Atxn7l3b (Ataxin 7-like 3B) in Rattus norvegicus [D3ZFQ1]

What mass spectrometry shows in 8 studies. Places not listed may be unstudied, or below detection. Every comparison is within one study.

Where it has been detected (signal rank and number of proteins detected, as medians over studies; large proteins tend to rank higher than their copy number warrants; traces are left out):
- INS-1E cells	no. 2200 of 6300 (2 studies, 1600 to 2800)
- cortical neurons	no. 3000 of 4700 (1 study)
- primitive heart tube	no. 4300 of 7100 (1 study)
- cardiomyocytes	no. 3800 of 5500 (1 study)
- heart primordium	no. 4500 of 7200 (1 study)
- hippocampus	no. 5400 of 8000 (3 studies, 3000 to 6000)

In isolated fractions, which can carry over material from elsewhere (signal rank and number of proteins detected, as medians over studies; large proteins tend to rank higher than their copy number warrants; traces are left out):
- INS-1E cells, cytoplasm	no. 1800 of 6800 (1 study)

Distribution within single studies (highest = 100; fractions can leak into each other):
- fractions of INS-1E cells: cytoplasm 100, whole 53, nucleus 15, membranes 4

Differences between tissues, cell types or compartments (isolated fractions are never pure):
- membrane fraction vs total lysate — Rattus norvegicus INS-1E cells — 15-fold lower (n=3)
- nucleus vs total lysate — Rattus norvegicus INS-1E cells — 3.8-fold lower (n=3)